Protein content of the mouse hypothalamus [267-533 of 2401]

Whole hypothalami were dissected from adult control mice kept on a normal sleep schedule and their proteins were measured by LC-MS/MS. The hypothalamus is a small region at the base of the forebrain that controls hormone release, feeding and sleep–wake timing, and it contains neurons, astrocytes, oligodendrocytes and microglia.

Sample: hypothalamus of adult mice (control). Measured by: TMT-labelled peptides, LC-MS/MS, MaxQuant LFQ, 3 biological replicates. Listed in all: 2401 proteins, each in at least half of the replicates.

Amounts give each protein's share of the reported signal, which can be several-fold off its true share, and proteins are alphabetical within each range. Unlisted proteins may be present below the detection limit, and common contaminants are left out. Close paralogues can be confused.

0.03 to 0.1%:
• Acaca, Acetyl-CoA carboxylase 1
• Aco1, Cytoplasmic aconitate hydratase
• Acot7, Cytosolic acyl coenzyme A thioester hydrolase
• Acox1, Peroxisomal acyl-coenzyme A oxidase 1
• Actr1a, Alpha-centractin
• Actr1b, Beta-centractin
• Actr3, Actin-related protein 3
• Add1, Alpha-adducin
• Add2, Beta-adducin
• Adh5, Alcohol dehydrogenase class-3
• Ak1, Adenylate kinase isoenzyme 1
• Ak3, GTP:AMP phosphotransferase AK3, mitochondrial
• Akr1a1, Aldo-keto reductase family 1 member A1
• Aldh5a1, Succinate-semialdehyde dehydrogenase, mitochondrial
• Amph, Amphiphysin
• Ank2, Ankyrin-2
• Anp32a, Acidic leucine-rich nuclear phosphoprotein 32 family member A
• Ap1b1, AP-1 complex subunit beta-1
• Ap2m1, AP-2 complex subunit mu
• Ap2s1, AP-2 complex subunit sigma
• Aqp4, Aquaporin-4
• Atp1b3, Sodium/potassium-transporting ATPase subunit beta-3
• Atp2b1, Plasma membrane calcium-transporting ATPase 1
• Atp2b2, Plasma membrane calcium-transporting ATPase 2
• Atp5if1, ATPase inhibitor, mitochondrial
• Atp5mj, ATP synthase F(0) complex subunit j, mitochondrial
• Atp6v0a1, V-type proton ATPase 116 kDa subunit a 1
• Atp6v1c1, V-type proton ATPase subunit C 1
• Atp6v1d, V-type proton ATPase subunit D
• Atp6v1f, V-type proton ATPase subunit F
• Atp6v1g2, V-type proton ATPase subunit G 2
• Avp, Vasopressin-neurophysin 2-copeptin
• Bin1, Myc box-dependent-interacting protein 1
• Cadm3, Cell adhesion molecule 3
• Cadps, Calcium-dependent secretion activator 1
• Calb2, Calretinin
• Calr, Calreticulin
• Camk2d, Calcium/calmodulin-dependent protein kinase type II subunit delta
• Camk2g, Calcium/calmodulin-dependent protein kinase type II subunit gamma
• Canx, Calnexin
• Cap1, Adenylyl cyclase-associated protein 1
• Capza2, F-actin-capping protein subunit alpha-2
• Cbr1, Carbonyl reductase [NADPH] 1
• Cct2, T-complex protein 1 subunit beta
• Cct5, T-complex protein 1 subunit epsilon
• Cct6a, T-complex protein 1 subunit zeta
• Cct8, T-complex protein 1 subunit theta
• Cdc37, Hsp90 co-chaperone Cdc37
• Cdc42, Cell division control protein 42 homolog
• Cisd1, CDGSH iron-sulfur domain-containing protein 1
• Cldn11, Claudin-11
• Cltb, Clathrin light chain B
• Cmpk1, UMP-CMP kinase
• Cnrip1, CB1 cannabinoid receptor-interacting protein 1
• Coro1a, Coronin-1A
• Coro1c, Coronin-1C
• Cotl1, Coactosin-like protein
• Cox6a1, Cytochrome c oxidase subunit 6A1, mitochondrial
• Cplx1, Complexin-1
• Crym, Ketimine reductase mu-crystallin
• Csrp1, Cysteine and glycine-rich protein 1
• Cul4a, Cullin-4A
• Cyb5b, Cytochrome b5 type B
• Cyrib, CYFIP-related Rac1 interactor B
• Ddah1, N(G),N(G)-dimethylarginine dimethylaminohydrolase 1
• Dlg1, Disks large homolog 1
• Dlst, Dihydrolipoyllysine-residue succinyltransferase component of 2-oxoglutarate dehydrogenase complex, mitochondrial
• Dnm1l, Dynamin-1-like protein
• Dpysl4, Dihydropyrimidinase-related protein 4
• Drg2, Developmentally-regulated GTP-binding protein 2
• Dstn, Destrin
• Dync1h1, Cytoplasmic dynein 1 heavy chain 1
• Dync1li1, Cytoplasmic dynein 1 light intermediate chain 1
• Eef1g, Elongation factor 1-gamma
• Eef2, Elongation factor 2
• Efhd2, EF-hand domain-containing protein D2
• Eif5a, Eukaryotic translation initiation factor 5A-1
• Epb41l1, Band 4.1-like protein 1
• Fabp5, Fatty acid-binding protein 5
• Fh, Fumarate hydratase, mitochondrial
• Fis1, Mitochondrial fission 1 protein
• Fscn1, Fascin
• Gda, Guanine deaminase
• Glo1, Lactoylglutathione lyase
• Gltp, Glycolipid transfer protein
• Gmfb, Glia maturation factor beta
• Gnai2, Guanine nucleotide-binding protein G(i) subunit alpha-2
• Gnaq, Guanine nucleotide-binding protein G(q) subunit alpha
• Gng12, Guanine nucleotide-binding protein G(I)/G(S)/G(O) subunit gamma-12
• Gng3, Guanine nucleotide-binding protein G(I)/G(S)/G(O) subunit gamma-3
• Gng4, Guanine nucleotide-binding protein G(I)/G(S)/G(O) subunit gamma-4
• Gpd1l, Glycerol-3-phosphate dehydrogenase 1-like protein
• Gpd2, Glycerol-3-phosphate dehydrogenase, mitochondrial
• Gpm6b, Neuronal membrane glycoprotein M6-b
• Gpr158, Metabotropic glycine receptor
• Gstm5, Glutathione S-transferase Mu 5
• H1-0, Histone H1.0
• H2bc26/H2bu2/H2bc21, Histone H2B type 3-B
• Hacd3, Very-long-chain (3R)-3-hydroxyacyl-CoA dehydratase 3
• Hint1, Adenosine 5'-monophosphoramidase HINT1
• Hnrnpa1, Heterogeneous nuclear ribonucleoprotein A1
• Hnrnpd, Heterogeneous nuclear ribonucleoprotein D0
• Hnrnph1, Heterogeneous nuclear ribonucleoprotein H
• Hnrnpk, Heterogeneous nuclear ribonucleoprotein K
• Hnrnpu, Heterogeneous nuclear ribonucleoprotein U
• Hpca, Neuron-specific calcium-binding protein hippocalcin
• Hpcal1, Hippocalcin-like protein 1
• Hprt1, Hypoxanthine-guanine phosphoribosyltransferase
• Hras, GTPase HRas
• Hsp90b1, Endoplasmin
• Hspa4, Heat shock 70 kDa protein 4
• Hspa4l, Heat shock 70 kDa protein 4L
• Hspa5, Endoplasmic reticulum chaperone BiP
• Hspa9, Stress-70 protein, mitochondrial
• Idh1, Isocitrate dehydrogenase [NADP] cytoplasmic
• Igsf8, Immunoglobulin superfamily member 8
• Immt, MICOS complex subunit Mic60
• Impact, Protein IMPACT
• Kpnb1, Importin subunit beta-1
• Lasp1, LIM and SH3 domain protein 1
• Maoa, Amine oxidase [flavin-containing] A
• Map1a, Microtubule-associated protein 1A
• Map1b, Microtubule-associated protein 1B
• Map1lc3a, Microtubule-associated protein 1 light chain 3 alpha
• Map2k1, Dual specificity mitogen-activated protein kinase kinase 1
• Mapk1, Mitogen-activated protein kinase 1
• Mapre3, Microtubule-associated protein RP/EB family member 3
• Me2, NAD-dependent malic enzyme, mitochondrial
• Mgst3, Glutathione S-transferase 3, mitochondrial
• Mmut, Methylmalonyl-CoA mutase, mitochondrial
• Mpc2, Mitochondrial pyruvate carrier 2
• Mt1, Metallothionein-1
• Mtch2, Mitochondrial carrier homolog 2
• Mtpn, Myotrophin
• Myh10, Myosin-10
• Napb, Beta-soluble NSF attachment protein
• Ncald, Neurocalcin-delta
• Ndufa11, NADH dehydrogenase [ubiquinone] 1 alpha subcomplex subunit 11
• Ndufa12, NADH dehydrogenase [ubiquinone] 1 alpha subcomplex subunit 12
• Ndufa3, NADH dehydrogenase [ubiquinone] 1 alpha subcomplex subunit 3
• Ndufa5, NADH dehydrogenase [ubiquinone] 1 alpha subcomplex subunit 5
• Ndufa6, NADH dehydrogenase [ubiquinone] 1 alpha subcomplex subunit 6
• Ndufa7, NADH dehydrogenase [ubiquinone] 1 alpha subcomplex subunit 7
• Ndufa8, NADH dehydrogenase [ubiquinone] 1 alpha subcomplex subunit 8
• Ndufb10, NADH dehydrogenase [ubiquinone] 1 beta subcomplex subunit 10
• Ndufb11, NADH dehydrogenase [ubiquinone] 1 beta subcomplex subunit 11, mitochondrial
• Ndufb3, NADH dehydrogenase [ubiquinone] 1 beta subcomplex subunit 3
• Ndufb4, NADH dehydrogenase [ubiquinone] 1 beta subcomplex subunit 4
• Ndufb5, NADH dehydrogenase [ubiquinone] 1 beta subcomplex subunit 5, mitochondrial
• Ndufb6, NADH dehydrogenase [ubiquinone] 1 beta subcomplex subunit 6
• Ndufb7, NADH dehydrogenase [ubiquinone] 1 beta subcomplex subunit 7
• Ndufb9, NADH dehydrogenase [ubiquinone] 1 beta subcomplex subunit 9
• Ndufs1, NADH-ubiquinone oxidoreductase 75 kDa subunit, mitochondrial
• Ndufs2, NADH dehydrogenase [ubiquinone] iron-sulfur protein 2, mitochondrial
• Ndufs4, NADH dehydrogenase [ubiquinone] iron-sulfur protein 4, mitochondrial
• Ndufs5, NADH dehydrogenase [ubiquinone] iron-sulfur protein 5
• Ndufs6, NADH dehydrogenase [ubiquinone] iron-sulfur protein 6, mitochondrial
• Ndufs8, NADH dehydrogenase [ubiquinone] iron-sulfur protein 8, mitochondrial
• Ndufv2, NADH dehydrogenase [ubiquinone] flavoprotein 2, mitochondrial
• Ndufv3, NADH dehydrogenase [ubiquinone] flavoprotein 3, mitochondrial
• Nebl, LIM zinc-binding domain-containing Nebulette
• Nefh, Neurofilament heavy polypeptide
• Negr1, Neuronal growth regulator 1
• Nfasc, Neurofascin
• Nipsnap3b, Protein NipSnap homolog 3B
• Nos1, Nitric oxide synthase 1
• Npm1, Nucleophosmin
• Nptn, Neuroplastin
• Ntm, Neurotrimin
• Ogdh, 2-oxoglutarate dehydrogenase complex component E1
• Ola1, Obg-like ATPase 1
• Omg, Oligodendrocyte-myelin glycoprotein
• Opalin, Opalin
• Otub1, Ubiquitin thioesterase OTUB1
• Oxct1, Succinyl-CoA:3-ketoacid coenzyme A transferase 1, mitochondrial
• Pafah1b2, Platelet-activating factor acetylhydrolase IB subunit alpha2
• Palm, Paralemmin-1
• Pcbp1, Poly(rC)-binding protein 1
• Pcp4, Calmodulin regulator protein PCP4
• Pdia3, Protein disulfide-isomerase A3
• Pdxk, Pyridoxal kinase
• Pea15, Astrocytic phosphoprotein PEA-15
• Penk, Proenkephalin-A
• Pfkm, ATP-dependent 6-phosphofructokinase, muscle type
• Pfkp, ATP-dependent 6-phosphofructokinase, platelet type
• Pgm1, Phosphoglucomutase-1
• Pgrmc1, Membrane-associated progesterone receptor component 1
• Phb1, Prohibitin 1
• Phb2, Prohibitin-2
• Pitpna, Phosphatidylinositol transfer protein alpha isoform
• Ppp1cb, Serine/threonine-protein phosphatase PP1-beta catalytic subunit
• Ppp2cb, Serine/threonine-protein phosphatase 2A catalytic subunit beta isoform
• Ppp2r2a, Serine/threonine-protein phosphatase 2A 55 kDa regulatory subunit B alpha isoform
• Prdx1, Peroxiredoxin-1
• Prdx3, Thioredoxin-dependent peroxide reductase, mitochondrial
• Prepl, Prolyl endopeptidase-like
• Prkacb, cAMP-dependent protein kinase catalytic subunit beta
• Prkar2a, cAMP-dependent protein kinase type II-alpha regulatory subunit
• Prkar2b, cAMP-dependent protein kinase type II-beta regulatory subunit
• Prnp, Major prion protein
• Prrt2, Proline-rich transmembrane protein 2
• Ptges3, Prostaglandin E synthase 3
• Ptprz1, Receptor-type tyrosine-protein phosphatase zeta
• Pygb, Glycogen phosphorylase, brain form
• Qdpr, Dihydropteridine reductase
• Rab10, Ras-related protein Rab-10
• Rab11b/Rab11a, Ras-related protein Rab-11B
• Rab14, Ras-related protein Rab-14
• Rab23, Ras-related protein Rab-23
• Rab2a, Ras-related protein Rab-2A
• Rab3c, Ras-related protein Rab-3C
• Rab5a, Ras-related protein Rab-5A
• Rab7a, Ras-related protein Rab-7a
• Ran, GTP-binding nuclear protein Ran
• Rap1gds1, Rap1 GTPase-GDP dissociation stimulator 1
• Rhoa/Rhoc, Transforming protein RhoA
• Rhob, Rho-related GTP-binding protein RhoB
• Rhog, Rho-related GTP-binding protein RhoG
• Rph3a, Rabphilin-3A
• Rpl6, Large ribosomal subunit protein eL6
• Rplp2, Large ribosomal subunit protein P2
• Rps7, Small ribosomal subunit protein eS7
• Rtn4, Reticulon-4
• S100b, Protein S100-B
• Scg2, Secretogranin-2
• Scrn1, Secernin-1
• Sdha, Succinate dehydrogenase [ubiquinone] flavoprotein subunit, mitochondrial
• Sdhb, Succinate dehydrogenase [ubiquinone] iron-sulfur subunit, mitochondrial
• Septin11, Septin-11
• Septin3, Neuronal-specific septin-3
• Septin6, Septin-6
• Sfxn3, Sideroflexin-3
• Sgip1, SH3-containing GRB2-like protein 3-interacting protein 1
• Sh3gl2, Endophilin-A1
• Sirpa, Tyrosine-protein phosphatase non-receptor type substrate 1
• Slc12a5, Solute carrier family 12 member 5
• Slc17a6, Vesicular glutamate transporter 2
• Slc25a11, Mitochondrial 2-oxoglutarate/malate carrier protein
• Slc25a12, Electrogenic aspartate/glutamate antiporter SLC25A12, mitochondrial
• Slc25a13, Electrogenic aspartate/glutamate antiporter SLC25A13, mitochondrial
• Slc25a22, Mitochondrial glutamate carrier 1
• Slc2a3, Solute carrier family 2, facilitated glucose transporter member 3
• Slc32a1, Vesicular inhibitory amino acid transporter
• Slc3a2, Amino acid transporter heavy chain SLC3A2
• Stx1a, Syntaxin-1A
• Sucla2, Succinate--CoA ligase [ADP-forming] subunit beta, mitochondrial
• Syngr1, Synaptogyrin-1
• Synj1, Synaptojanin-1
• Tceal5, Transcription elongation factor A protein-like 5
• Tf, Serotransferrin
• Tmod2, Tropomodulin-2
• Tnr, Tenascin-R
• Tppp3, Tubulin polymerization-promoting protein family member 3
• Tpt1, Translationally-controlled tumor protein
• Tufm, Elongation factor Tu, mitochondrial
• Ube2l3, Ubiquitin-conjugating enzyme E2 L3
• Ube2n, Ubiquitin-conjugating enzyme E2 N
• Ube2v2, Ubiquitin-conjugating enzyme E2 variant 2
• Usp5, Ubiquitin carboxyl-terminal hydrolase 5
• Vapa, Vesicle-associated membrane protein-associated protein A
• Vapb, Vesicle-associated membrane protein-associated protein B
• Vat1, Synaptic vesicle membrane protein VAT-1 homolog
• Vat1l, Synaptic vesicle membrane protein VAT-1 homolog-like
• Vps35, Vacuolar protein sorting-associated protein 35
• Wdr1, WD repeat-containing protein 1
• Ywhah, 14-3-3 protein eta
• Zfhx3/Zfhx4, Zinc finger homeobox protein 3